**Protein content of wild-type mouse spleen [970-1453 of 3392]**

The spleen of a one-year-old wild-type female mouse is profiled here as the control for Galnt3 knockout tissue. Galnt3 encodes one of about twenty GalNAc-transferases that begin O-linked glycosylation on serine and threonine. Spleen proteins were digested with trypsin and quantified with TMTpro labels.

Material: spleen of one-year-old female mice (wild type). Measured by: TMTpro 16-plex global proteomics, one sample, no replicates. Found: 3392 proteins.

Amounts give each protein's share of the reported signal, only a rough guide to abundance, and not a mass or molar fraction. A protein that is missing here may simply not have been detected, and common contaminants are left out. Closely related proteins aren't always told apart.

rank,gene_name,protein_name,share (%)
970,Lsm7,U6 snRNA-associated Sm-like protein LSm7,0.016
971,Prxl2a,Peroxiredoxin-like 2A,0.016
972,Dync1i2,Cytoplasmic dynein 1 intermediate chain 2,0.016
973,Cisd1,CDGSH iron-sulfur domain-containing protein 1,0.016
974,Mapk1,Mitogen-activated protein kinase 1,0.016
975,H6pd,GDH/6PGL endoplasmic bifunctional protein,0.016
976,Itpa,Inosine triphosphate pyrophosphatase,0.016
977,Mtdh,Protein LYRIC,0.016
978,Rpl15,Large ribosomal subunit protein eL15,0.016
979,Rock2,Rho-associated protein kinase 2,0.016
980,Cttn,Src substrate cortactin,0.016
981,Gspt1,Eukaryotic peptide chain release factor GTP-binding subunit ERF3A,0.015
982,Mrpl12,Large ribosomal subunit protein bL12m,0.015
983,Pls1,Plastin-1,0.015
984,Mtap,S-methyl-5'-thioadenosine phosphorylase,0.015
985,Sfxn1,Sideroflexin-1,0.015
986,P03987,Ig gamma-3 chain C region,0.015
987,Myo1d,Unconventional myosin-Id,0.015
988,Galk1,Galactokinase,0.015
989,Acp1,Low molecular weight phosphotyrosine protein phosphatase,0.015
990,Bsg,Basigin,0.015
991,Rab35,Ras-related protein Rab-35,0.015
992,Rab18,Ras-related protein Rab-18,0.015
993,C4b,Complement C4-B,0.015
994,Atp5if1,"ATPase inhibitor, mitochondrial",0.015
995,Cd47,Leukocyte surface antigen CD47,0.015
996,Rpl29,Large ribosomal subunit protein eL29,0.015
997,Plaa,Phospholipase A-2-activating protein,0.015
998,Ddi2,Protein DDI1 homolog 2,0.015
999,Adam10,Disintegrin and metalloproteinase domain-containing protein 10,0.015
1000,Dkc1,H/ACA ribonucleoprotein complex subunit DKC1,0.015
1001,Clta,Clathrin light chain A,0.015
1002,Cul1,Cullin-1,0.015
1003,Lrpap1,Alpha-2-macroglobulin receptor-associated protein,0.015
1004,Rap2b,Ras-related protein Rap-2b,0.015
1005,Hnrnph2,Heterogeneous nuclear ribonucleoprotein H2,0.015
1006,Tsn,Translin,0.015
1007,Apoa2,Apolipoprotein A-II,0.015
1008,Cmas,N-acylneuraminate cytidylyltransferase,0.015
1009,Lmcd1,LIM and cysteine-rich domains protein 1,0.015
1010,Atg7,Ubiquitin-like modifier-activating enzyme ATG7,0.015
1011,Ipo7,Importin-7,0.015
1012,Sugt1,Protein SGT1 homolog,0.015
1013,Vps26a,Vacuolar protein sorting-associated protein 26A,0.015
1014,Myef2,Myelin expression factor 2,0.015
1015,Nucb1,Nucleobindin-1,0.015
1016,Klc1,Kinesin light chain 1,0.015
1017,Sqor,"Sulfide:quinone oxidoreductase, mitochondrial",0.015
1018,Uchl5,Ubiquitin carboxyl-terminal hydrolase isozyme L5,0.015
1019,Snrpd3,Small nuclear ribonucleoprotein Sm D3,0.015
1020,Cpne3,Copine-3,0.015
1021,Ssr1,Translocon-associated protein subunit alpha,0.015
1022,Gmpr2,GMP reductase 2,0.015
1023,Uba3,NEDD8-activating enzyme E1 catalytic subunit,0.015
1024,Rpl14,Large ribosomal subunit protein eL14,0.015
1025,Tns3,Tensin-3,0.015
1026,Txlnb,Beta-taxilin,0.015
1027,Arrb1,Beta-arrestin-1,0.015
1028,Osbpl8,Oxysterol-binding protein-related protein 8,0.014
1029,Rpl13a,Large ribosomal subunit protein uL13,0.014
1030,Vwa1,von Willebrand factor A domain-containing protein 1,0.014
1031,Ide,Insulin-degrading enzyme,0.014
1032,Chordc1,Cysteine and histidine-rich domain-containing protein 1,0.014
1033,Diaph1,Protein diaphanous homolog 1,0.014
1034,Man2c1,Alpha-mannosidase 2C1,0.014
1035,Slc25a1,"Tricarboxylate transport protein, mitochondrial",0.014
1036,Srsf5,Serine/arginine-rich splicing factor 5,0.014
1037,Purb,Transcriptional regulator protein Pur-beta,0.014
1038,Arfgap2,ADP-ribosylation factor GTPase-activating protein 2,0.014
1039,Pi4ka,Phosphatidylinositol 4-kinase alpha,0.014
1040,Uchl3,Ubiquitin carboxyl-terminal hydrolase isozyme L3,0.014
1041,Mdp1,Magnesium-dependent phosphatase 1,0.014
1042,Aldh18a1,Delta-1-pyrroline-5-carboxylate synthase,0.014
1043,Stxbp3,Syntaxin-binding protein 3,0.014
1044,Pdk2,"[Pyruvate dehydrogenase (acetyl-transferring)] kinase isozyme 2, mitochondrial",0.014
1045,Rexo2,"Oligoribonuclease, mitochondrial",0.014
1046,Rbm8a,RNA-binding protein 8A,0.014
1047,Ppp6r3,Serine/threonine-protein phosphatase 6 regulatory subunit 3,0.014
1048,Mogs,Mannosyl-oligosaccharide glucosidase,0.014
1049,Crk,Adapter molecule crk,0.014
1050,Cpt1a,"Carnitine O-palmitoyltransferase 1, liver isoform",0.014
1051,Pdap1,28 kDa heat- and acid-stable phosphoprotein,0.014
1052,Selenof,Selenoprotein F,0.014
1053,Tecr,Very-long-chain enoyl-CoA reductase,0.014
1054,Psme3,Proteasome activator complex subunit 3,0.014
1055,Slmap,Sarcolemmal membrane-associated protein,0.014
1056,Sgta,Small glutamine-rich tetratricopeptide repeat-containing protein alpha,0.014
1057,Psmb9,Proteasome subunit beta type-9,0.014
1058,Kank2,KN motif and ankyrin repeat domain-containing protein 2,0.014
1059,Pdxdc1,Pyridoxal-dependent decarboxylase domain-containing protein 1,0.014
1060,Prkar2b,cAMP-dependent protein kinase type II-beta regulatory subunit,0.014
1061,Idi1,Isopentenyl-diphosphate Delta-isomerase 1,0.014
1062,Rock1,Rho-associated protein kinase 1,0.014
1063,Fau,Ubiquitin-like FUBI-ribosomal protein eS30 fusion protein,0.014
1064,Rbm14,RNA-binding protein 14,0.014
1065,Mesd,LRP chaperone MESD,0.014
1066,Apbb1ip,Amyloid beta A4 precursor protein-binding family B member 1-interacting protein,0.014
1067,Hsd17b12,Very-long-chain 3-oxoacyl-CoA reductase,0.014
1068,Eps15,Epidermal growth factor receptor substrate 15,0.014
1069,Atxn10,Ataxin-10,0.014
1070,Rras,Ras-related protein R-Ras,0.014
1071,Pgm3,Phosphoacetylglucosamine mutase,0.014
1072,Rps11,Small ribosomal subunit protein uS17,0.014
1073,Phpt1,14 kDa phosphohistidine phosphatase,0.014
1074,Farsa,Phenylalanine--tRNA ligase alpha subunit,0.014
1075,Rpl27a,Large ribosomal subunit protein uL15,0.014
1076,Septin4,Septin-4,0.014
1077,Ogt,UDP-N-acetylglucosamine--peptide N-acetylglucosaminyltransferase 110 kDa subunit,0.014
1078,Isoc1,Isochorismatase domain-containing protein 1,0.014
1079,Cbr3,Carbonyl reductase [NADPH] 3,0.014
1080,F13a1,Coagulation factor XIII A chain,0.014
1081,Pmpca,Mitochondrial-processing peptidase subunit alpha,0.014
1082,Smap,Small acidic protein,0.014
1083,Mpo,Myeloperoxidase,0.014
1084,Nqo1,NAD(P)H dehydrogenase [quinone] 1,0.014
1085,Atp6v1f,V-type proton ATPase subunit F,0.014
1086,Magohb,Protein mago nashi homolog 2,0.014
1087,Acaca,Acetyl-CoA carboxylase 1,0.014
1088,Rab21,Ras-related protein Rab-21,0.014
1089,Itgad,Integrin alpha-D,0.014
1090,Rpl7a,Large ribosomal subunit protein eL8,0.014
1091,Esyt2,Extended synaptotagmin-2,0.014
1092,Ssr4,Translocon-associated protein subunit delta,0.014
1093,Irgm1,Immunity-related GTPase family M protein 1,0.013
1094,Gps1,COP9 signalosome complex subunit 1,0.013
1095,Os9,Protein OS-9,0.013
1096,Fmnl1,Formin-like protein 1,0.013
1097,Dock10,Dedicator of cytokinesis protein 10,0.013
1098,Tpp1,Tripeptidyl-peptidase 1,0.013
1099,Hcfc1,Host cell factor 1,0.013
1100,Lsm12,Protein LSM12,0.013
1101,Lrrfip1,Leucine-rich repeat flightless-interacting protein 1,0.013
1102,Tm9sf2,Transmembrane 9 superfamily member 2,0.013
1103,Bub3,Mitotic checkpoint protein BUB3,0.013
1104,Rab8a,Ras-related protein Rab-8A,0.013
1105,Rpl35a,Large ribosomal subunit protein eL33,0.013
1106,Gstt1,Glutathione S-transferase theta-1,0.013
1107,Inpp1,Inositol polyphosphate 1-phosphatase,0.013
1108,Ppp2r2a,Serine/threonine-protein phosphatase 2A 55 kDa regulatory subunit B alpha isoform,0.013
1109,Ncbp2,Nuclear cap-binding protein subunit 2,0.013
1110,RtcA,RNA 3'-terminal phosphate cyclase,0.013
1111,Apob,Apolipoprotein B-100,0.013
1112,Rnf213,E3 ubiquitin-protein ligase RNF213,0.013
1113,Rtcb,RNA-splicing ligase RtcB homolog,0.013
1114,Fam114a2,Protein FAM114A2,0.013
1115,Mta2,Metastasis-associated protein MTA2,0.013
1116,Eif4h,Eukaryotic translation initiation factor 4H,0.013
1117,Serinc3,Serine incorporator 3,0.013
1118,Gucy1a1,Guanylate cyclase soluble subunit alpha-1,0.013
1119,Eif3h,Eukaryotic translation initiation factor 3 subunit H,0.013
1120,Nop56,Nucleolar protein 56,0.013
1121,Upf1,Regulator of nonsense transcripts 1,0.013
1122,Rcn2,Reticulocalbin-2,0.013
1123,Septin1,Septin-1,0.013
1124,Nploc4,Nuclear protein localization protein 4 homolog,0.013
1125,Uba6,Ubiquitin-like modifier-activating enzyme 6,0.013
1126,Snrpg,Small nuclear ribonucleoprotein G,0.013
1127,Gfpt1,Glutamine--fructose-6-phosphate aminotransferase [isomerizing] 1,0.013
1128,Dhrs1,Dehydrogenase/reductase SDR family member 1,0.013
1129,Snrpd2,Small nuclear ribonucleoprotein Sm D2,0.013
1130,Ddx39a,ATP-dependent RNA helicase DDX39A,0.013
1131,Hnrnpdl,Heterogeneous nuclear ribonucleoprotein D-like,0.013
1132,Pxn,Paxillin,0.013
1133,Pepd,Xaa-Pro dipeptidase,0.013
1134,Pitrm1,"Presequence protease, mitochondrial",0.013
1135,Ubtf,Nucleolar transcription factor 1,0.013
1136,Fis1,Mitochondrial fission 1 protein,0.013
1137,Acp5,Tartrate-resistant acid phosphatase type 5,0.013
1138,Dnajb11,DnaJ homolog subfamily B member 11,0.013
1139,Naxd,ATP-dependent (S)-NAD(P)H-hydrate dehydratase,0.013
1140,Asns,Asparagine synthetase [glutamine-hydrolyzing],0.013
1141,Rpl22,Large ribosomal subunit protein eL22,0.013
1142,Casp8,Caspase-8,0.013
1143,Atp1b3,Sodium/potassium-transporting ATPase subunit beta-3,0.013
1144,Clasp2,CLIP-associating protein 2,0.013
1145,Lman2,Vesicular integral-membrane protein VIP36,0.013
1146,Prpsap2,Phosphoribosyl pyrophosphate synthase-associated protein 2,0.013
1147,P06330,Ig heavy chain V region AC38 205.12,0.012
1148,Rmdn1,Regulator of microtubule dynamics protein 1,0.012
1149,Aimp1,Aminoacyl tRNA synthase complex-interacting multifunctional protein 1,0.012
1150,Ptpn11,Tyrosine-protein phosphatase non-receptor type 11,0.012
1151,Ppih,Peptidyl-prolyl cis-trans isomerase H,0.012
1152,Pfas,Phosphoribosylformylglycinamidine synthase,0.012
1153,Srp54,Signal recognition particle subunit SRP54,0.012
1154,Rbbp9,Serine hydrolase RBBP9,0.012
1155,Ktn1,Kinectin,0.012
1156,Syne1,Nesprin-1,0.012
1157,Crkl,Crk-like protein,0.012
1158,Flii,Protein flightless-1 homolog,0.012
1159,Oxsr1,Serine/threonine-protein kinase OSR1,0.012
1160,Psmd14,26S proteasome non-ATPase regulatory subunit 14,0.012
1161,Rpl36a,Large ribosomal subunit protein eL42,0.012
1162,Mprip,Myosin phosphatase Rho-interacting protein,0.012
1163,Osbp,Oxysterol-binding protein 1,0.012
1164,Prkcd,Protein kinase C delta type,0.012
1165,Acyp1,Acylphosphatase-1,0.012
1166,Wdfy4,WD repeat- and FYVE domain-containing protein 4,0.012
1167,Prpf40a,Pre-mRNA-processing factor 40 homolog A,0.012
1168,Pacsin2,Protein kinase C and casein kinase substrate in neurons protein 2,0.012
1169,Slc27a1,Long-chain fatty acid transport protein 1,0.012
1170,Tbcb,Tubulin-folding cofactor B,0.012
1171,Rabggta,Geranylgeranyl transferase type-2 subunit alpha,0.012
1172,Atp8a1,Phospholipid-transporting ATPase IA,0.012
1173,Lama4,Laminin subunit alpha-4,0.012
1174,Ap1m1,AP-1 complex subunit mu-1,0.012
1175,Atxn2l,Ataxin-2-like protein,0.012
1176,Smap2,Stromal membrane-associated protein 2,0.012
1177,Dnaja3,"DnaJ homolog subfamily A member 3, mitochondrial",0.012
1178,Ppp6c,Serine/threonine-protein phosphatase 6 catalytic subunit,0.012
1179,Lamtor3,Ragulator complex protein LAMTOR3,0.012
1180,Ybx1,Y-box-binding protein 1,0.012
1181,Prps1,Ribose-phosphate pyrophosphokinase 1,0.012
1182,Sbds,Ribosome maturation protein SBDS,0.012
1183,Rbm25,RNA-binding protein 25,0.012
1184,Abcf1,ATP-binding cassette sub-family F member 1,0.012
1185,Vps13c,Intermembrane lipid transfer protein VPS13C,0.012
1186,Snrpa,U1 small nuclear ribonucleoprotein A,0.012
1187,Parp1,Poly [ADP-ribose] polymerase 1,0.012
1188,Ilf3,Interleukin enhancer-binding factor 3,0.012
1189,Iars1,"Isoleucine--tRNA ligase, cytoplasmic",0.012
1190,Psmb6,Proteasome subunit beta type-6,0.012
1191,Agfg1,Arf-GAP domain and FG repeat-containing protein 1,0.012
1192,Gfm1,"Elongation factor G, mitochondrial",0.012
1193,Arf4,ADP-ribosylation factor 4,0.012
1194,P2rx4,P2X purinoceptor 4,0.012
1195,Fbl,rRNA 2'-O-methyltransferase fibrillarin,0.012
1196,Abi1,Abl interactor 1,0.012
1197,Bcat2,"Branched-chain-amino-acid aminotransferase, mitochondrial",0.012
1198,Ddx19a,ATP-dependent RNA helicase DDX19A,0.012
1199,Ablim1,Actin-binding LIM protein 1,0.012
1200,Pfdn6,Prefoldin subunit 6,0.012
1201,Hagh,"Hydroxyacylglutathione hydrolase, mitochondrial",0.012
1202,Lactb,"Serine beta-lactamase-like protein LACTB, mitochondrial",0.012
1203,Bclaf1,Bcl-2-associated transcription factor 1,0.012
1204,Dtx3l,E3 ubiquitin-protein ligase DTX3L,0.012
1205,Pkn1,Serine/threonine-protein kinase N1,0.012
1206,Cul4a,Cullin-4A,0.012
1207,Wasf2,Actin-binding protein WASF2,0.012
1208,Hip1r,Huntingtin-interacting protein 1-related protein,0.012
1209,U2surp,U2 snRNP-associated SURP motif-containing protein,0.012
1210,Hpcal1,Hippocalcin-like protein 1,0.012
1211,Tial1,Nucleolysin TIAR,0.012
1212,Psmd7,26S proteasome non-ATPase regulatory subunit 7,0.011
1213,Gp1bb,Platelet glycoprotein Ib beta chain,0.011
1214,Swap70,Switch-associated protein 70,0.011
1215,Sh3gl1,Endophilin-A2,0.011
1216,Pml,Protein PML,0.011
1217,Psmd8,26S proteasome non-ATPase regulatory subunit 8,0.011
1218,Cops5,COP9 signalosome complex subunit 5,0.011
1219,Pip4k2a,Phosphatidylinositol 5-phosphate 4-kinase type-2 alpha,0.011
1220,Bcl2l13,Bcl-2-like protein 13,0.011
1221,Nmt1,Glycylpeptide N-tetradecanoyltransferase 1,0.011
1222,Arfgef2,Brefeldin A-inhibited guanine nucleotide-exchange protein 2,0.011
1223,Ehd3,EH domain-containing protein 3,0.011
1224,Ankrd17,Ankyrin repeat domain-containing protein 17,0.011
1225,Cops3,COP9 signalosome complex subunit 3,0.011
1226,Nln,"Neurolysin, mitochondrial",0.011
1227,Sh3bp1,SH3 domain-binding protein 1,0.011
1228,Ndufc2,NADH dehydrogenase [ubiquinone] 1 subunit C2,0.011
1229,Ybx3,Y-box-binding protein 3,0.011
1230,Ctnnd1,Catenin delta-1,0.011
1231,Vcam1,Vascular cell adhesion protein 1,0.011
1232,Eif4e,Eukaryotic translation initiation factor 4E,0.011
1233,Tsnax,Translin-associated protein X,0.011
1234,Hsd17b11,Estradiol 17-beta-dehydrogenase 11,0.011
1235,Stoml2,"Stomatin-like protein 2, mitochondrial",0.011
1236,Pdlim3,PDZ and LIM domain protein 3,0.011
1237,Sorbs3,Vinexin,0.011
1238,Jchain,Immunoglobulin J chain,0.011
1239,Gpx4,Phospholipid hydroperoxide glutathione peroxidase GPX4,0.011
1240,Cad,Multifunctional protein CAD,0.011
1241,Cisd2,CDGSH iron-sulfur domain-containing protein 2,0.011
1242,Eif6,Eukaryotic translation initiation factor 6,0.011
1243,Cirbp,Cold-inducible RNA-binding protein,0.011
1244,Mat2b,Methionine adenosyltransferase 2 subunit beta,0.011
1245,Gabarapl2,Gamma-aminobutyric acid receptor-associated protein-like 2,0.011
1246,Adgre5,Adhesion G protein-coupled receptor E5,0.011
1247,Dap3,Small ribosomal subunit protein mS29,0.011
1248,Ndufs5,NADH dehydrogenase [ubiquinone] iron-sulfur protein 5,0.011
1249,Luc7l3,Luc7-like protein 3,0.011
1250,Stat5a,Signal transducer and activator of transcription 5A,0.011
1251,Nt5c,"5'(3')-deoxyribonucleotidase, cytosolic type",0.011
1252,Aimp2,Aminoacyl tRNA synthase complex-interacting multifunctional protein 2,0.011
1253,Rasa3,Ras GTPase-activating protein 3,0.011
1254,Srsf2,Serine/arginine-rich splicing factor 2,0.011
1255,Rpl17,Large ribosomal subunit protein uL22,0.011
1256,Grhpr,Glyoxylate reductase/hydroxypyruvate reductase,0.011
1257,Ppl,Periplakin,0.011
1258,Me2,"NAD-dependent malic enzyme, mitochondrial",0.011
1259,Htra2,"Serine protease HTRA2, mitochondrial",0.011
1260,Eif3m,Eukaryotic translation initiation factor 3 subunit M,0.011
1261,Cul5,Cullin-5,0.011
1262,Sf3a2,Splicing factor 3A subunit 2,0.011
1263,Casp1,Caspase-1,0.011
1264,Vac14,Protein VAC14 homolog,0.011
1265,Hnrnpll,Heterogeneous nuclear ribonucleoprotein L-like,0.011
1266,Pdcd4,Programmed cell death protein 4,0.011
1267,Xrn2,5'-3' exoribonuclease 2,0.011
1268,Stim1,Stromal interaction molecule 1,0.011
1269,Rpl24,Large ribosomal subunit protein eL24,0.011
1270,Htatip2,Protein HTATIP2,0.011
1271,Glrx,Glutaredoxin-1,0.011
1272,Sf3a3,Splicing factor 3A subunit 3,0.011
1273,Map2k2,Dual specificity mitogen-activated protein kinase kinase 2,0.011
1274,Rab8b,Ras-related protein Rab-8B,0.011
1275,Fam162a,Protein FAM162A,0.011
1276,Dnajb4,DnaJ homolog subfamily B member 4,0.011
1277,Fxr1,RNA-binding protein FXR1,0.011
1278,Usp4,Ubiquitin carboxyl-terminal hydrolase 4,0.011
1279,Akt1,RAC-alpha serine/threonine-protein kinase,0.011
1280,Rheb,GTP-binding protein Rheb,0.011
1281,Cfb,Complement factor B,0.011
1282,Rbmxl1,"RNA binding motif protein, X-linked-like-1",0.011
1283,Apmap,Adipocyte plasma membrane-associated protein,0.011
1284,Tfam,"Transcription factor A, mitochondrial",0.011
1285,Suox,"Sulfite oxidase, mitochondrial",0.011
1286,Snrpe,Small nuclear ribonucleoprotein E,0.01
1287,Pde2a,"cGMP-dependent 3',5'-cyclic phosphodiesterase",0.01
1288,Snx27,Sorting nexin-27,0.01
1289,Phka1,"Phosphorylase b kinase regulatory subunit alpha, skeletal muscle isoform",0.01
1290,Sec62,Translocation protein SEC62,0.01
1291,Hdhd2,Haloacid dehalogenase-like hydrolase domain-containing protein 2,0.01
1292,Ube2o,(E3-independent) E2 ubiquitin-conjugating enzyme UBE2O,0.01
1293,Aldh1b1,"Aldehyde dehydrogenase X, mitochondrial",0.01
1294,Gphn,Gephyrin,0.01
1295,Ist1,IST1 homolog,0.01
1296,Aip,AH receptor-interacting protein,0.01
1297,Srpra,Signal recognition particle receptor subunit alpha,0.01
1298,Iigp1,Interferon-inducible GTPase 1,0.01
1299,Slc12a2,Solute carrier family 12 member 2,0.01
1300,Snx12,Sorting nexin-12,0.01
1301,Rcn3,Reticulocalbin-3,0.01
1302,Ppp2r5c,Serine/threonine-protein phosphatase 2A 56 kDa regulatory subunit gamma isoform,0.01
1303,Kynu,Kynureninase,0.01
1304,Eif1,Eukaryotic translation initiation factor 1,0.01
1305,Fam107b,Protein FAM107B,0.01
1306,Apip,Methylthioribulose-1-phosphate dehydratase,0.01
1307,Itgam,Integrin alpha-M,0.01
1308,Srp68,Signal recognition particle subunit SRP68,0.01
1309,Cdc5l,Cell division cycle 5-like protein,0.01
1310,Ensa,Alpha-endosulfine,0.01
1311,Usp47,Ubiquitin carboxyl-terminal hydrolase 47,0.01
1312,Mpi,Mannose-6-phosphate isomerase,0.01
1313,Fnbp1,Formin-binding protein 1,0.01
1314,Prrc1,Protein PRRC1,0.01
1315,Plvap,Plasmalemma vesicle-associated protein,0.01
1316,Vamp8,Vesicle-associated membrane protein 8,0.01
1317,Abcb7,"Iron-sulfur clusters transporter ABCB7, mitochondrial",0.01
1318,Chmp5,Charged multivesicular body protein 5,0.01
1319,Slc16a1,Monocarboxylate transporter 1,0.01
1320,Lnpep,Leucyl-cystinyl aminopeptidase,0.01
1321,Dync1li2,Cytoplasmic dynein 1 light intermediate chain 2,0.01
1322,Arhgef6,Rho guanine nucleotide exchange factor 6,0.01
1323,Timm50,Mitochondrial import inner membrane translocase subunit TIM50,0.01
1324,Afdn,Afadin,0.01
1325,Scarb2,Lysosome membrane protein 2,0.0099
1326,Crlf3,Cytokine receptor-like factor 3,0.0099
1327,Nup62,Nuclear pore glycoprotein p62,0.0099
1328,Arl1,ADP-ribosylation factor-like protein 1,0.0099
1329,Trir,Telomerase RNA component interacting RNase,0.0099
1330,Ptgr2,Prostaglandin reductase 2,0.0099
1331,Arl3,ADP-ribosylation factor-like protein 3,0.0099
1332,Ddx46,Probable ATP-dependent RNA helicase DDX46,0.0099
1333,Jpt2,Jupiter microtubule associated homolog 2,0.0099
1334,Gng12,Guanine nucleotide-binding protein G(I)/G(S)/G(O) subunit gamma-12,0.0099
1335,Dhdh,"Trans-1,2-dihydrobenzene-1,2-diol dehydrogenase",0.0098
1336,Dhfr,Dihydrofolate reductase,0.0098
1337,Dhrs11,Dehydrogenase/reductase SDR family member 11,0.0098
1338,Glrx5,"Glutaredoxin-related protein 5, mitochondrial",0.0098
1339,Psmb7,Proteasome subunit beta type-7,0.0098
1340,Rpl37,Large ribosomal subunit protein eL37,0.0098
1341,Rpl34,Large ribosomal subunit protein eL34,0.0098
1342,Mia3,Transport and Golgi organization protein 1 homolog,0.0097
1343,Chmp4b,Charged multivesicular body protein 4b,0.0097
1344,Nisch,Nischarin,0.0097
1345,Lrba,Lipopolysaccharide-responsive and beige-like anchor protein,0.0097
1346,Hsd17b13,17-beta-hydroxysteroid dehydrogenase 13,0.0096
1347,Spag9,C-Jun-amino-terminal kinase-interacting protein 4,0.0096
1348,U2af1,Splicing factor U2AF 35 kDa subunit,0.0096
1349,Acadsb,"Short/branched chain specific acyl-CoA dehydrogenase, mitochondrial",0.0096
1350,Mtor,Serine/threonine-protein kinase mTOR,0.0096
1351,Vbp1,Prefoldin subunit 3,0.0095
1352,Synpo2,Synaptopodin-2,0.0095
1353,Lypla2,Acyl-protein thioesterase 2,0.0095
1354,Mtnd4,NADH-ubiquinone oxidoreductase chain 4,0.0095
1355,Srrm1,Serine/arginine repetitive matrix protein 1,0.0095
1356,Sltm,SAFB-like transcription modulator,0.0095
1357,Rrm1,Ribonucleoside-diphosphate reductase large subunit,0.0094
1358,Cmbl,Carboxymethylenebutenolidase homolog,0.0094
1359,Hck,Tyrosine-protein kinase HCK,0.0094
1360,Echdc1,Ethylmalonyl-CoA decarboxylase,0.0094
1361,Myof,Myoferlin,0.0094
1362,Jup,Junction plakoglobin,0.0094
1363,Nup155,Nuclear pore complex protein Nup155,0.0094
1364,Rps26,Small ribosomal subunit protein eS26,0.0094
1365,Mcm3,DNA replication licensing factor MCM3,0.0094
1366,Erh,Enhancer of rudimentary homolog,0.0094
1367,Prtn3,Myeloblastin,0.0094
1368,Rps14,Small ribosomal subunit protein uS11,0.0094
1369,Ctps1,CTP synthase 1,0.0093
1370,Tsfm,"Elongation factor Ts, mitochondrial",0.0093
1371,Grk2,Beta-adrenergic receptor kinase 1,0.0093
1372,Gga1,ADP-ribosylation factor-binding protein GGA1,0.0093
1373,Eif3k,Eukaryotic translation initiation factor 3 subunit K,0.0093
1374,Umps,Uridine 5'-monophosphate synthase,0.0093
1375,Eif2a,Eukaryotic translation initiation factor 2A,0.0093
1376,Supt16h,FACT complex subunit SPT16,0.0093
1377,Pon3,Serum paraoxonase/lactonase 3,0.0093
1378,Susd2,Sushi domain-containing protein 2,0.0092
1379,Dusp3,Dual specificity protein phosphatase 3,0.0092
1380,Fhod1,FH1/FH2 domain-containing protein 1,0.0092
1381,Pds5a,Sister chromatid cohesion protein PDS5 homolog A,0.0092
1382,Mtatp8,ATP synthase F(0) complex subunit 8,0.0092
1383,Lzic,Protein LZIC,0.0092
1384,Lgals9,Galectin-9,0.0092
1385,Ncf4,Neutrophil cytosol factor 4,0.0091
1386,Pea15,Astrocytic phosphoprotein PEA-15,0.0091
1387,Dera,Deoxyribose-phosphate aldolase,0.0091
1388,Armc10,Armadillo repeat-containing protein 10,0.0091
1389,Ublcp1,Ubiquitin-like domain-containing CTD phosphatase 1,0.0091
1390,Cmpk2,"UMP-CMP kinase 2, mitochondrial",0.0091
1391,Chd4,Chromodomain-helicase-DNA-binding protein 4,0.0091
1392,Slk,STE20-like serine/threonine-protein kinase,0.0091
1393,S100a10,Protein S100-A10,0.009
1394,Tor1aip1,Torsin-1A-interacting protein 1,0.009
1395,Pafah1b3,Platelet-activating factor acetylhydrolase IB subunit alpha1,0.009
1396,Mrc1,Macrophage mannose receptor 1,0.009
1397,Cenpv,Centromere protein V,0.009
1398,Pdhx,"Pyruvate dehydrogenase protein X component, mitochondrial",0.0089
1399,Pfdn1,Prefoldin subunit 1,0.0089
1400,Ptk2b,Protein-tyrosine kinase 2-beta,0.0089
1401,Ggt5,Glutathione hydrolase 5 proenzyme,0.0089
1402,Gmds,"GDP-mannose 4,6 dehydratase",0.0089
1403,Srm,Spermidine synthase,0.0089
1404,Col4a2,Collagen alpha-2(IV) chain,0.0089
1405,Slc12a7,Solute carrier family 12 member 7,0.0089
1406,Tnks1bp1,182 kDa tankyrase-1-binding protein,0.0088
1407,Czib,CXXC motif containing zinc binding protein,0.0088
1408,Mre11,Double-strand break repair protein MRE11,0.0088
1409,Arpc5l,Actin-related protein 2/3 complex subunit 5-like protein,0.0088
1410,Isyna1,Inositol-3-phosphate synthase 1,0.0088
1411,Epx,Eosinophil peroxidase,0.0088
1412,Exoc8,Exocyst complex component 8,0.0088
1413,Mcm6,DNA replication licensing factor MCM6,0.0088
1414,Copz1,Coatomer subunit zeta-1,0.0088
1415,Aoc3,Amine oxidase [copper-containing] 3,0.0088
1416,Dnajc9,DnaJ homolog subfamily C member 9,0.0088
1417,Vamp5,Vesicle-associated membrane protein 5,0.0087
1418,Col18a1,Collagen alpha-1(XVIII) chain,0.0087
1419,Arhgap45,Rho GTPase-activating protein 45,0.0087
1420,Ccar2,Cell cycle and apoptosis regulator protein 2,0.0087
1421,Pdcd6,Programmed cell death protein 6,0.0087
1422,Prdx4,Peroxiredoxin-4,0.0086
1423,Cbx5,Chromobox protein homolog 5,0.0086
1424,Dysf,Dysferlin,0.0086
1425,Stx7,Syntaxin-7,0.0086
1426,Ik,Protein Red,0.0086
1427,Hdgfl3,Hepatoma-derived growth factor-related protein 3,0.0086
1428,Drg1,Developmentally-regulated GTP-binding protein 1,0.0086
1429,Cul2,Cullin-2,0.0086
1430,Sec23ip,SEC23-interacting protein,0.0086
1431,Tnfaip8,Tumor necrosis factor alpha-induced protein 8,0.0085
1432,Alg2,"Alpha-1,3/1,6-mannosyltransferase ALG2",0.0085
1433,Hsd17b8,(3R)-3-hydroxyacyl-CoA dehydrogenase,0.0085
1434,Nqo2,Ribosyldihydronicotinamide dehydrogenase [quinone],0.0085
1435,Ddx42,ATP-dependent RNA helicase DDX42,0.0085
1436,Cdc42bpb,Serine/threonine-protein kinase MRCK beta,0.0085
1437,Cd180,CD180 antigen,0.0085
1438,Cpa3,Mast cell carboxypeptidase A,0.0085
1439,Maoa,Amine oxidase [flavin-containing] A,0.0085
1440,Nucks1,Nuclear ubiquitous casein and cyclin-dependent kinase substrate 1,0.0085
1441,Gmppb,Mannose-1-phosphate guanylyltransferase catalytic subunit beta,0.0085
1442,Prph,Peripherin,0.0085
1443,Plcb3,"1-phosphatidylinositol 4,5-bisphosphate phosphodiesterase beta-3",0.0085
1444,Kcnab2,Voltage-gated potassium channel subunit beta-2,0.0085
1445,Edf1,Endothelial differentiation-related factor 1,0.0084
1446,Rpl32,Large ribosomal subunit protein eL32,0.0084
1447,Apool,MICOS complex subunit Mic27,0.0084
1448,Pcyox1,Prenylcysteine oxidase 1,0.0084
1449,Scamp2,Secretory carrier-associated membrane protein 2,0.0084
1450,Mcm2,DNA replication licensing factor MCM2,0.0084
1451,Mavs,Mitochondrial antiviral-signaling protein,0.0084
1452,Slc14a1,Urea transporter 1,0.0084
1453,Cops6,COP9 signalosome complex subunit 6,0.0084